Heart metabolites in Chchd10 S59L/+ knock-in versus wild-type mice at a symptomatic age (HILIC, positive ion mode)

Mice heterozygous for a knock-in S59L mutation in Chchd10 were compared with wild-type littermates at the symptomatic stage. CHCHD10 sits in the mitochondrial intermembrane space, and this mutation causes mitochondrial myopathy, cardiomyopathy and ALS in patients. In mice it impairs oxidative phosphorylation and fatty acid β-oxidation in the heart. Polar metabolites were measured by targeted HILIC LC-MS against authentic standards.

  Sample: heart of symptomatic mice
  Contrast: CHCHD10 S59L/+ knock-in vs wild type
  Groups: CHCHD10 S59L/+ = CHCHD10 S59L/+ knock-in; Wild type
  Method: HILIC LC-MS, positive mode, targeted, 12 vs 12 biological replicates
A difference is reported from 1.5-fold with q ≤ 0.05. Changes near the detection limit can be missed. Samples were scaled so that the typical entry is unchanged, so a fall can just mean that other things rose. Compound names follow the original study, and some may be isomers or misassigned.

Of 76 compounds compared, 11 were higher and 9 lower in “CHCHD10 S59L/+” than in “Wild type”.

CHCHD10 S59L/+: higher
Carnosine: 10×, 12/12 agree, q=1e-10; Serotonin: 8.9×, 12/12 agree, q=0.03; Trigonelline: 3×, 12/12 agree, q=3e-09; Guanine: 2.9×, 12/12 agree, q=5e-08; Guanosine: 2.6×, 12/12 agree, q=2e-07; Proline: 2.1×, 12/12 agree, q=5e-08; Glycine: 1.8×, 12/12 agree, q=1e-09; Asparagine: 1.7×, 12/12 agree, q=2e-05; Serine: 1.7×, 12/12 agree, q=2e-05; Threonine: 1.7×, 12/12 agree, q=2e-05; Methionine: 1.5×, 12/12 agree, q=0.009.

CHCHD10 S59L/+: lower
CAR 12:0: 6.5×, 12/12 agree, q=2e-06; 3-Ureidopropionic acid: 4×, 12/12 agree, q=2e-06; Acetylcarnitine: 3.8×, 12/12 agree, q=1e-09; 3-Aminoisobutyric acid: 3.8×, 12/12 agree, q=6e-09; Adenine: 3.4×, 11/12 agree, q=0.003; gamma-Linolenic acid: 2.7×, 11/12 agree, q=0.01; Carnitine: 2.7×, 12/12 agree, q=1e-09; Methylguanidine: 2.3×, 12/12 agree, q=3e-07; Pantothenic acid: 2.2×, 11/12 agree, q=0.002.

Free carnitine, acetylcarnitine and lauroylcarnitine (CAR 12:0) are all lower in mutant hearts, which is in line with impaired carnitine-dependent fatty acid oxidation. Carnosine and serotonin rise the most. Several amino acids, including proline, glycine, serine, threonine and asparagine, are also higher.